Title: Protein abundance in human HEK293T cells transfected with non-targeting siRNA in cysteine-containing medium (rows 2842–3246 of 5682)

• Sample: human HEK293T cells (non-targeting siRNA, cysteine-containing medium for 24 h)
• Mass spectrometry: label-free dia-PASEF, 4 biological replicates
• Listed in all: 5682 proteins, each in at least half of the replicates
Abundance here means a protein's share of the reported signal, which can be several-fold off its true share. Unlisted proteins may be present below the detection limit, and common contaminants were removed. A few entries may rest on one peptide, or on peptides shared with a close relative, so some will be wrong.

• CNOT4, CCR4-NOT transcription complex subunit 4	27 ppm
• CAPG, Macrophage-capping protein	27 ppm
• NUDCD1, NudC domain-containing protein 1	27 ppm
• STX4, Syntaxin-4	27 ppm
• ECI1, Enoyl-CoA delta isomerase 1, mitochondrial	27 ppm
• POLR1E, DNA-directed RNA polymerase I subunit RPA49	27 ppm
• PPP6C, Serine/threonine-protein phosphatase 6 catalytic subunit	27 ppm
• DNAJB14, DnaJ homolog subfamily B member 14	27 ppm
• ERCC6, DNA excision repair protein ERCC-6	27 ppm
• SPA17, Sperm surface protein Sp17	26 ppm
• LRPPRC, Leucine-rich PPR motif-containing protein, mitochondrial	26 ppm
• NPC1, NPC intracellular cholesterol transporter 1	26 ppm
• BPTF, Nucleosome-remodeling factor subunit BPTF	26 ppm
• CPD, Carboxypeptidase D	26 ppm
• DCP1B, mRNA-decapping enzyme 1B	26 ppm
• NCBP2, Nuclear cap-binding protein subunit 2	26 ppm
• STXBP4, Syntaxin-binding protein 4	26 ppm
• ZNF691, Zinc finger protein 691	26 ppm
• FAM98B, Protein FAM98B	26 ppm
• PRKRA, Interferon-inducible double-stranded RNA-dependent protein kinase activator A	26 ppm
• STK4, Serine/threonine-protein kinase 4	26 ppm
• APBB1, Amyloid beta precursor protein binding family B member 1	26 ppm
• CAMK2G, Calcium/calmodulin-dependent protein kinase type II subunit gamma	26 ppm
• TYMS, Thymidylate synthase	26 ppm
• ZFP36L2, mRNA decay activator protein ZFP36L2	26 ppm
• QSER1, Glutamine and serine-rich protein 1	26 ppm
• APPL1, DCC-interacting protein 13-alpha	26 ppm
• PDE4DIP, Myomegalin	26 ppm
• UROD, Uroporphyrinogen decarboxylase	26 ppm
• BABAM2, BRISC and BRCA1-A complex member 2	26 ppm
• ARHGAP21, Rho GTPase-activating protein 21	26 ppm
• MCAM, Cell surface glycoprotein MUC18	26 ppm
• SIRT1, NAD-dependent protein deacetylase sirtuin-1	26 ppm
• LYSMD1, LysM and putative peptidoglycan-binding domain-containing protein 1	26 ppm
• CUX2, Homeobox protein cut-like 2	26 ppm
• SPIN1, Spindlin-1	26 ppm
• FOXC1, Forkhead box protein C1	26 ppm
• LEMD2, LEM domain-containing protein 2	26 ppm
• MAP2K4, Dual specificity mitogen-activated protein kinase kinase 4	26 ppm
• GMPPB, Mannose-1-phosphate guanylyltransferase catalytic subunit beta	26 ppm
• MBD2, Methyl-CpG-binding domain protein 2	26 ppm
• YOD1, Ubiquitin thioesterase OTU1	26 ppm
• NRAS, GTPase NRas	26 ppm
• CPSF2, Cleavage and polyadenylation specificity factor subunit 2	26 ppm
• CDCA3, Cell division cycle-associated protein 3	26 ppm
• NT5DC1, 5'-nucleotidase domain-containing protein 1	26 ppm
• EHMT1, Histone-lysine N-methyltransferase EHMT1	26 ppm
• ANKRD40, Ankyrin repeat domain-containing protein 40	26 ppm
• POLR2M, DNA-directed RNA polymerase II subunit GRINL1A	26 ppm
• DERL1, Derlin-1	26 ppm
• RRP9, U3 small nucleolar RNA-interacting protein 2	26 ppm
• SUPT7L, STAGA complex 65 subunit gamma	26 ppm
• GPD1L, Glycerol-3-phosphate dehydrogenase 1-like protein	26 ppm
• KHDC4, KH homology domain-containing protein 4	26 ppm
• NCOA3, Nuclear receptor coactivator 3	26 ppm
• COPG2, Coatomer subunit gamma-2	26 ppm
• ARL8B, ADP-ribosylation factor-like protein 8B	26 ppm
• HTRA2, Serine protease HTRA2, mitochondrial	26 ppm
• GLCCI1, Glucocorticoid-induced transcript 1 protein	26 ppm
• HEATR3, HEAT repeat-containing protein 3	26 ppm
• RANBP6, Ran-binding protein 6	26 ppm, seen in 2 of 4
• TNPO3, Transportin-3	26 ppm
• DLGAP4, Disks large-associated protein 4	26 ppm
• CD151, CD151 antigen	26 ppm
• ROCK1, Rho-associated protein kinase 1	26 ppm
• VARS1, Valine--tRNA ligase	26 ppm
• RBM5, RNA-binding protein 5	26 ppm
• MRPL41, Large ribosomal subunit protein mL41	26 ppm
• ERICH5, Glutamate-rich protein 5	26 ppm
• IMPDH1, Inosine-5'-monophosphate dehydrogenase 1	26 ppm
• CISD1, CDGSH iron-sulfur domain-containing protein 1	26 ppm
• COASY, Bifunctional coenzyme A synthase	26 ppm
• NEMF, Ribosome quality control complex subunit NEMF	25 ppm
• MACROH2A2, Core histone macro-H2A.2	25 ppm
• NES, Nestin	25 ppm
• BROX, BRO1 domain-containing protein BROX	25 ppm
• RABGAP1, Rab GTPase-activating protein 1	25 ppm
• SURF4, Surfeit locus protein 4	25 ppm
• HEXB, Beta-hexosaminidase subunit beta	25 ppm
• HMOX2, Heme oxygenase 2	25 ppm
• TAB1, TGF-beta-activated kinase 1 and MAP3K7-binding protein 1	25 ppm
• MARK2, Serine/threonine-protein kinase MARK2	25 ppm
• SMG9, Nonsense-mediated mRNA decay factor SMG9	25 ppm
• PAK4, Serine/threonine-protein kinase PAK 4	25 ppm
• RAPGEF6, Rap guanine nucleotide exchange factor 6	25 ppm
• VPS29, Vacuolar protein sorting-associated protein 29	25 ppm
• PPAT, Amidophosphoribosyltransferase	25 ppm
• EMG1, Ribosomal RNA small subunit methyltransferase NEP1	25 ppm
• NOTCH2, Neurogenic locus notch homolog protein 2	25 ppm
• MRPS16, Small ribosomal subunit protein bS16m	25 ppm
• MRPL39, Large ribosomal subunit protein mL39	25 ppm, seen in 2 of 4
• NIP7, 60S ribosome subunit biogenesis protein NIP7 homolog	25 ppm
• BCL9L, B-cell CLL/lymphoma 9-like protein	25 ppm
• FAM89A, Protein FAM89A	25 ppm
• RNMT, mRNA cap guanine-N(7) methyltransferase	25 ppm
• SCML2, Sex comb on midleg-like protein 2	25 ppm
• SH3KBP1, SH3 domain-containing kinase-binding protein 1	25 ppm
• MEX3C, RNA-binding E3 ubiquitin-protein ligase MEX3C	25 ppm
• HGH1, Protein HGH1 homolog	25 ppm
• DPP3, Dipeptidyl peptidase 3	25 ppm
• RAP1B, Ras-related protein Rap-1b	25 ppm
• PAG1, Phosphoprotein associated with glycosphingolipid-enriched microdomains 1	25 ppm
• WDR26, WD repeat-containing protein 26	25 ppm
• NUP35, Nucleoporin NUP35	25 ppm
• RHEB, GTP-binding protein Rheb	25 ppm
• GSTM2, Glutathione S-transferase Mu 2	25 ppm
• NSUN2, RNA cytosine C(5)-methyltransferase NSUN2	25 ppm
• SLC25A6, ADP/ATP translocase 3	25 ppm
• TPP2, Tripeptidyl-peptidase 2	25 ppm
• CTSZ, Cathepsin Z	25 ppm
• GSR, Glutathione reductase, mitochondrial	25 ppm
• ZC2HC1A, Zinc finger C2HC domain-containing protein 1A	25 ppm
• RAB6A, Ras-related protein Rab-6A	25 ppm
• NHSL3, NHS-like protein 3	25 ppm
• MAPK14, Mitogen-activated protein kinase 14	25 ppm
• NELFB, Negative elongation factor B	25 ppm
• THOP1, Thimet oligopeptidase	25 ppm
• ALX4, Homeobox protein aristaless-like 4	25 ppm
• NRDC, Nardilysin	25 ppm
• NUP54, Nucleoporin p54	25 ppm
• ACYP2, Acylphosphatase-2	25 ppm
• KIF2A, Kinesin-like protein KIF2A	25 ppm
• GOSR2, Golgi SNAP receptor complex member 2	25 ppm
• APEH, Acylamino-acid-releasing enzyme	25 ppm
• DTD1, D-aminoacyl-tRNA deacylase 1	25 ppm
• MASTL, Serine/threonine-protein kinase greatwall	25 ppm
• ATN1, Atrophin-1	25 ppm
• TFEB, Transcription factor EB	25 ppm
• KNL1, Outer kinetochore KNL1 complex subunit KNL1	25 ppm
• FEZ2, Fasciculation and elongation protein zeta-2	25 ppm
• AP3B1, AP-3 complex subunit beta-1	25 ppm
• RFC2, Replication factor C subunit 2	25 ppm
• TWF2, Twinfilin-2	24 ppm
• SORD, Sorbitol dehydrogenase	24 ppm
• RPP25L, Ribonuclease P protein subunit p25-like protein	24 ppm
• AURKA, Aurora kinase A	24 ppm
• BTBD8, BTB/POZ domain-containing protein 8	24 ppm
• INO80E, INO80 complex subunit E	24 ppm
• ZNHIT6, Box C/D snoRNA protein 1	24 ppm
• ARFIP2, Arfaptin-2	24 ppm
• VPS25, Vacuolar protein-sorting-associated protein 25	24 ppm
• EXOSC9, Exosome complex component RRP45	24 ppm
• DDX19B, ATP-dependent RNA helicase DDX19B	24 ppm
• ACSL3, Fatty acid CoA ligase Acsl3	24 ppm
• HMBS, Porphobilinogen deaminase	24 ppm
• HPF1, Histone PARylation factor 1	24 ppm
• SAMD1, Sterile alpha motif domain-containing protein 1	24 ppm
• CNDP2, Cytosolic non-specific dipeptidase	24 ppm
• VGLL4, Transcription cofactor vestigial-like protein 4	24 ppm
• TANK, TRAF family member-associated NF-kappa-B activator	24 ppm
• MAP3K7, Mitogen-activated protein kinase kinase kinase 7	24 ppm
• MRPL47, Large ribosomal subunit protein uL29m	24 ppm
• CCDC88A, Girdin	24 ppm
• DNM3, Dynamin-3	24 ppm
• CYC1, Cytochrome c1, heme protein, mitochondrial	24 ppm
• UBE2Z, Ubiquitin-conjugating enzyme E2 Z	24 ppm
• GNE, Bifunctional UDP-N-acetylglucosamine 2-epimerase/N-acetylmannosamine kinase	24 ppm
• PRR14L, Protein PRR14L	24 ppm
• GPATCH2, G patch domain-containing protein 2	24 ppm
• HEXIM2, Protein HEXIM2	24 ppm
• POLR2E, DNA-directed RNA polymerases I, II, and III subunit RPABC1	24 ppm
• RFLNB, Refilin-B	24 ppm
• TOMM70, Mitochondrial import receptor subunit TOM70	24 ppm
• COA3, Cytochrome c oxidase assembly factor 3 homolog, mitochondrial	24 ppm
• NRBP1, Nuclear receptor-binding protein	24 ppm
• USP47, Ubiquitin carboxyl-terminal hydrolase 47	24 ppm
• CAMK2D, Calcium/calmodulin-dependent protein kinase type II subunit delta	24 ppm
• MICALL1, MICAL-like protein 1	24 ppm
• KIF14, Kinesin-like protein KIF14	24 ppm
• NECAP1, Adaptin ear-binding coat-associated protein 1	24 ppm
• ZNF644, Zinc finger protein 644	24 ppm
• UTP25, U3 small nucleolar RNA-associated protein 25 homolog	24 ppm
• TPPP, Tubulin polymerization-promoting protein	24 ppm
• BRCA1, Breast cancer type 1 susceptibility protein	24 ppm
• DCAF16, DDB1- and CUL4-associated factor 16	24 ppm
• SREK1, Splicing regulatory glutamine/lysine-rich protein 1	24 ppm
• FBXO30, F-box only protein 30	24 ppm
• GAK, Cyclin-G-associated kinase	24 ppm
• NCAPH2, Condensin-2 complex subunit H2	24 ppm
• MAGED4, Melanoma-associated antigen D4	24 ppm
• TUFT1, Tuftelin	24 ppm
• PREPL, Prolyl endopeptidase-like	24 ppm, seen in 3 of 4
• QARS1, Glutamine--tRNA ligase	24 ppm
• UBTD2, Ubiquitin domain-containing protein 2	24 ppm
• PRPF38A, Pre-mRNA-splicing factor 38A	24 ppm
• RBM7, RNA-binding protein 7	24 ppm
• CPSF3, Cleavage and polyadenylation specificity factor subunit 3	24 ppm
• JAM3, Junctional adhesion molecule C	24 ppm
• LANCL1, Glutathione S-transferase LANCL1	24 ppm
• CPVL, Probable serine carboxypeptidase CPVL	24 ppm
• STIM1, Stromal interaction molecule 1	24 ppm
• STRN3, Striatin-3	24 ppm
• SS18L2, SS18-like protein 2	24 ppm
• IQCB1, IQ calmodulin-binding motif-containing protein 1	24 ppm, seen in 2 of 4
• SEPTIN8, Septin-8	24 ppm
• DOCK7, Dedicator of cytokinesis protein 7	24 ppm
• CPOX, Oxygen-dependent coproporphyrinogen-III oxidase, mitochondrial	23 ppm
• VAMP7, Vesicle-associated membrane protein 7	23 ppm
• COPS7B, COP9 signalosome complex subunit 7b	23 ppm
• OFD1, Centriole and centriolar satellite protein OFD1	23 ppm
• ITSN1, Intersectin-1	23 ppm
• TRIP13, Pachytene checkpoint protein 2 homolog	23 ppm
• RAB3GAP1, Rab3 GTPase-activating protein catalytic subunit	23 ppm
• SIX4, Homeobox protein SIX4	23 ppm
• NUDT15, Nucleotide triphosphate diphosphatase NUDT15	23 ppm
• INTS7, Integrator complex subunit 7	23 ppm, seen in 3 of 4
• RAP1GDS1, Rap1 GTPase-GDP dissociation stimulator 1	23 ppm
• HK1, Hexokinase-1	23 ppm
• BAZ1B, Tyrosine-protein kinase BAZ1B	23 ppm
• HOXA10, Homeobox protein Hox-A10	23 ppm
• DTL, Denticleless protein homolog	23 ppm
• BORCS6, BLOC-1-related complex subunit 6	23 ppm
• ZNF609, Zinc finger protein 609	23 ppm
• TXNRD1, Thioredoxin reductase 1, cytoplasmic	23 ppm
• ZNF668, Zinc finger protein 668	23 ppm
• MAPK3, Mitogen-activated protein kinase 3	23 ppm
• FERMT2, Fermitin family homolog 2	23 ppm
• CSPP1, Centrosome and spindle pole-associated protein 1	23 ppm
• NKIRAS2, NF-kappa-B inhibitor-interacting Ras-like protein 2	23 ppm
• PLD3, 5'-3' exonuclease PLD3	23 ppm
• PALS2, Protein PALS2	23 ppm
• EI24, Etoposide-induced protein 2.4 homolog	23 ppm
• MINDY3, Ubiquitin carboxyl-terminal hydrolase MINDY-3	23 ppm
• MOB1A/MOB1B, MOB kinase activator 1A	23 ppm
• MED26, Mediator of RNA polymerase II transcription subunit 26	23 ppm
• PTPN12, Tyrosine-protein phosphatase non-receptor type 12	23 ppm
• NEK3, Serine/threonine-protein kinase Nek3	23 ppm
• IPO11, Importin-11	23 ppm
• SWAP70, Switch-associated protein 70	23 ppm
• CTBP1, C-terminal-binding protein 1	23 ppm
• DBNDD1, Dysbindin domain-containing protein 1	23 ppm
• ING3, Inhibitor of growth protein 3	23 ppm
• WNK2, Serine/threonine-protein kinase WNK2	23 ppm
• GBF1, Golgi-specific brefeldin A-resistance guanine nucleotide exchange factor 1	23 ppm
• CSNK2A2, Casein kinase II subunit alpha'	23 ppm
• TRIP11, Thyroid receptor-interacting protein 11	23 ppm
• MTFR1, Mitochondrial fission regulator 1	23 ppm
• MLLT1, Protein ENL	23 ppm
• HADH, Hydroxyacyl-coenzyme A dehydrogenase, mitochondrial	23 ppm
• PITPNA, Phosphatidylinositol transfer protein alpha isoform	23 ppm
• DUS3L, tRNA-dihydrouridine(47) synthase [NAD(P)(+)]-like	23 ppm
• EHD1, EH domain-containing protein 1	23 ppm
• IFT25, Intraflagellar transport protein 25 homolog	23 ppm
• CMSS1, Protein CMSS1	23 ppm
• SKI, Ski oncogene	23 ppm
• TAF9B, Transcription initiation factor TFIID subunit 9B	23 ppm, seen in 3 of 4
• SNF8, Vacuolar-sorting protein SNF8	23 ppm, seen in 2 of 4
• PJA1, E3 ubiquitin-protein ligase Praja-1	23 ppm
• SRP72, Signal recognition particle subunit SRP72	23 ppm
• PURA, Transcriptional activator protein Pur-alpha	23 ppm
• YJU2, Splicing factor YJU2	23 ppm
• PDCD11, Protein RRP5 homolog	23 ppm
• NHLRC2, NHL repeat-containing protein 2	23 ppm
• NEB, Nebulin	23 ppm
• NEDD1, Protein NEDD1	23 ppm
• CEBPZ, CCAAT/enhancer-binding protein zeta	23 ppm
• CYREN, Cell cycle regulator of non-homologous end joining	23 ppm
• MRPL46, Large ribosomal subunit protein mL46	23 ppm
• POLR2B, DNA-directed RNA polymerase II subunit RPB2	23 ppm
• AP1M1, AP-1 complex subunit mu-1	23 ppm
• TM9SF3, Transmembrane 9 superfamily member 3	23 ppm
• GOLIM4, Golgi integral membrane protein 4	23 ppm
• CAMSAP1, Calmodulin-regulated spectrin-associated protein 1	23 ppm
• NOM1, Nucleolar MIF4G domain-containing protein 1	23 ppm
• POLB, DNA polymerase beta	23 ppm
• ATP6V0A1, V-type proton ATPase 116 kDa subunit a 1	23 ppm
• PLCG1, 1-phosphatidylinositol 4,5-bisphosphate phosphodiesterase gamma-1	23 ppm
• USP8, Ubiquitin carboxyl-terminal hydrolase 8	23 ppm
• SOX13, Transcription factor SOX-13	23 ppm, seen in 3 of 4
• LRBA, Lipopolysaccharide-responsive and beige-like anchor protein	22 ppm
• APP, Amyloid-beta precursor protein	22 ppm
• MAPK7, Mitogen-activated protein kinase 7	22 ppm
• PITHD1, PITH domain-containing protein 1	22 ppm
• ARL6IP5, PRA1 family protein 3	22 ppm
• TMED9, Transmembrane emp24 domain-containing protein 9	22 ppm
• IFT74, Intraflagellar transport protein 74 homolog	22 ppm
• UBR5, E3 ubiquitin-protein ligase UBR5	22 ppm
• PITX1, Pituitary homeobox 1	22 ppm
• ELOF1, Transcription elongation factor 1 homolog	22 ppm
• GCA, Grancalcin	22 ppm
• PDHX, Pyruvate dehydrogenase protein X component, mitochondrial	22 ppm
• CFAP97, Cilia- and flagella-associated protein 97	22 ppm
• NUP58, Nucleoporin p58/p45	22 ppm
• MAP3K21, Mitogen-activated protein kinase kinase kinase 21	22 ppm
• NACC1, Nucleus accumbens-associated protein 1	22 ppm
• INTS13, Integrator complex subunit 13	22 ppm
• CFAP298, Cilia- and flagella-associated protein 298	22 ppm
• MICU1, Calcium uptake protein 1, mitochondrial	22 ppm
• ANKRD49, Ankyrin repeat domain-containing protein 49	22 ppm
• OSTC, Oligosaccharyltransferase complex subunit OSTC	22 ppm
• CAMSAP2, Calmodulin-regulated spectrin-associated protein 2	22 ppm
• DIAPH3, Protein diaphanous homolog 3	22 ppm
• PLEKHA5, Pleckstrin homology domain-containing family A member 5	22 ppm
• DCAF1, DDB1- and CUL4-associated factor 1	22 ppm
• NPTN, Neuroplastin	22 ppm
• GTF3C3, General transcription factor 3C polypeptide 3	22 ppm
• RAB8A, Ras-related protein Rab-8A	22 ppm
• BNIP1, Vesicle transport protein SEC20	22 ppm
• PPP6R2, Serine/threonine-protein phosphatase 6 regulatory subunit 2	22 ppm
• ADPRS, ADP-ribosylhydrolase ARH3	22 ppm
• FLOT1, Flotillin-1	22 ppm
• BRCC3, Lys-63-specific deubiquitinase BRCC36	22 ppm
• MTMR3, Phosphatidylinositol-3,5-bisphosphate 3-phosphatase MTMR3	22 ppm
• SDC2, Syndecan-2	22 ppm
• TEX264, Testis-expressed protein 264	22 ppm
• SASH1, SAM and SH3 domain-containing protein 1	22 ppm
• UBL7, Ubiquitin-like protein 7	22 ppm
• RALA, Ras-related protein Ral-A	22 ppm
• AGL, Glycogen debranching enzyme	22 ppm
• SS18L1, Calcium-responsive transactivator	22 ppm
• RETREG3, Reticulophagy regulator 3	22 ppm
• CRTC3, CREB-regulated transcription coactivator 3	22 ppm
• PTK2, Focal adhesion kinase 1	22 ppm
• EPS8, Epidermal growth factor receptor kinase substrate 8	22 ppm
• SLC25A24, Mitochondrial adenyl nucleotide antiporter SLC25A24	22 ppm
• GLMN, Glomulin	22 ppm
• ELP1, Elongator complex protein 1	22 ppm
• POGZ, Pogo transposable element with ZNF domain	22 ppm
• PIP5K1A, Phosphatidylinositol 4-phosphate 5-kinase type-1 alpha	22 ppm
• DACH1, Dachshund homolog 1	22 ppm
• ACP2, Lysosomal acid phosphatase	22 ppm
• YIPF6, Protein YIPF6	22 ppm
• WIZ, Protein Wiz	22 ppm
• NUP42, Nucleoporin NUP42	22 ppm
• GTF2E1, General transcription factor IIE subunit 1	22 ppm
• PELO, Protein pelota homolog	22 ppm
• GCLM, Glutamate--cysteine ligase regulatory subunit	22 ppm
• RBMXL1, RNA binding motif protein, X-linked-like-1	22 ppm
• EMC1, ER membrane protein complex subunit 1	22 ppm
• PREP, Prolyl endopeptidase	22 ppm
• MDN1, Midasin	22 ppm
• MKRN2, E3 ubiquitin-protein ligase makorin-2	22 ppm
• REL, Proto-oncogene c-Rel	22 ppm
• ANAPC15, Anaphase-promoting complex subunit 15	22 ppm
• ACTN2, Alpha-actinin-2	22 ppm, seen in 2 of 4
• ZC3H10, Zinc finger CCCH domain-containing protein 10	22 ppm
• COMMD3, COMM domain-containing protein 3	22 ppm
• GTF2E2, Transcription initiation factor IIE subunit beta	22 ppm
• TRAPPC8, Trafficking protein particle complex subunit 8	22 ppm
• ZNF286A, Zinc finger protein 286A	22 ppm
• ATXN1L, Ataxin-1-like	22 ppm
• BAIAP2, BAR/IMD domain-containing adapter protein 2	22 ppm
• PIP4K2C, Phosphatidylinositol 5-phosphate 4-kinase type-2 gamma	22 ppm
• NOL3, Nucleolar protein 3	22 ppm
• STAT1, Signal transducer and activator of transcription 1-alpha/beta	22 ppm
• DPH2, 2-(3-amino-3-carboxypropyl)histidine synthase subunit 2	22 ppm
• KMT2C, Histone-lysine N-methyltransferase 2C	22 ppm
• VHL, von Hippel-Lindau disease tumor suppressor	22 ppm
• TRMT1L, tRNA (guanine(27)-N(2))-dimethyltransferase	22 ppm
• OSGEP, tRNA N6-adenosine threonylcarbamoyltransferase	22 ppm
• PSMG2, Proteasome assembly chaperone 2	22 ppm
• NECTIN2, Nectin-2	21 ppm
• CAB39, Calcium-binding protein 39	21 ppm
• WDR70, WD repeat-containing protein 70	21 ppm
• ARMC6, Armadillo repeat-containing protein 6	21 ppm
• NAA30, N-alpha-acetyltransferase 30	21 ppm
• SAMHD1, Deoxynucleoside triphosphate triphosphohydrolase SAMHD1	21 ppm
• PCIF1, mRNA (2'-O-methyladenosine-N(6)-)-methyltransferase	21 ppm
• LSR, Lipolysis-stimulated lipoprotein receptor	21 ppm
• AKIRIN2, Akirin-2	21 ppm
• RAB35, Ras-related protein Rab-35	21 ppm
• GNAI3, Guanine nucleotide-binding protein G(i) subunit alpha-3	21 ppm
• PKIG, cAMP-dependent protein kinase inhibitor gamma	21 ppm
• CD55, Complement decay-accelerating factor	21 ppm
• PRAF2, PRA1 family protein 2	21 ppm
• PURB, Transcriptional regulator protein Pur-beta	21 ppm
• RNF146, E3 ubiquitin-protein ligase RNF146	21 ppm
• SORBS1, Sorbin and SH3 domain-containing protein 1	21 ppm
• PXN, Paxillin	21 ppm
• GOLPH3L, Golgi phosphoprotein 3-like	21 ppm
• ZKSCAN1, Zinc finger protein with KRAB and SCAN domains 1	21 ppm
• YAE1, Protein YAE1 homolog	21 ppm
• PTBP3, Polypyrimidine tract-binding protein 3	21 ppm
• E2F4, Transcription factor E2F4	21 ppm
• ATP5F1C, ATP synthase F(1) complex subunit gamma, mitochondrial	21 ppm
• CDK4, Cyclin-dependent kinase 4	21 ppm
• RELA, Transcription factor p65	21 ppm
• UBE2G2, Ubiquitin-conjugating enzyme E2 G2	21 ppm
• GTF3C4, General transcription factor 3C polypeptide 4	21 ppm
• NUDT1, Oxidized purine nucleoside triphosphate hydrolase	21 ppm
• EGLN1, Egl nine homolog 1	21 ppm
• CDX2, Homeobox protein CDX-2	21 ppm
• RFX5, DNA-binding protein RFX5	21 ppm
• AP2B1, AP-2 complex subunit beta	21 ppm
• TMED8, Protein TMED8	21 ppm
• BCL7C, B-cell CLL/lymphoma 7 protein family member C	21 ppm
• DDX10, Probable ATP-dependent RNA helicase DDX10	21 ppm
• FTO, Alpha-ketoglutarate-dependent dioxygenase FTO	21 ppm
• UQCRC1, Cytochrome b-c1 complex subunit 1, mitochondrial	21 ppm
• GSN, Gelsolin	21 ppm
• PELP1, Proline-, glutamic acid- and leucine-rich protein 1	21 ppm
• HDDC3, Guanosine-3',5'-bis(diphosphate) 3'-pyrophosphohydrolase MESH1	21 ppm
• TAF8, Transcription initiation factor TFIID subunit 8	21 ppm
• GEN1, Flap endonuclease GEN homolog 1	21 ppm
• DBR1, Lariat debranching enzyme	21 ppm
• HOMER1, Homer protein homolog 1	21 ppm
• DNAAF5, Dynein axonemal assembly factor 5	21 ppm
• LENG8, Leukocyte receptor cluster member 8	21 ppm
• ZNF580, Zinc finger protein 580	21 ppm
• TNRC6A, Trinucleotide repeat-containing gene 6A protein	21 ppm
• MRPS6, Small ribosomal subunit protein bS6m	21 ppm
• GNG12, Guanine nucleotide-binding protein G(I)/G(S)/G(O) subunit gamma-12	21 ppm
• TNPO2, Transportin-2	21 ppm
• METTL2B, tRNA N(3)-cytidine methyltransferase METTL2B	21 ppm
• PRR12, Proline-rich protein 12	21 ppm